PF3D7_1031200 – MORN repeat-containing protein 1 in Plasmodium falciparum

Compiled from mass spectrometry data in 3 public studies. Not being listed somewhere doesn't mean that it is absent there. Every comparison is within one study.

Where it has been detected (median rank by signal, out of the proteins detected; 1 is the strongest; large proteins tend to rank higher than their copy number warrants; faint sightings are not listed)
- cultured cells (Plasmodium falciparum with Homo sapiens) [no. 950 of 2500 (1 study)]
- gametocytes [no. 2200 of 4300 (1 study)]
- cultured cells [no. 2300 of 3800 (2 studies, 2300 to 2400)]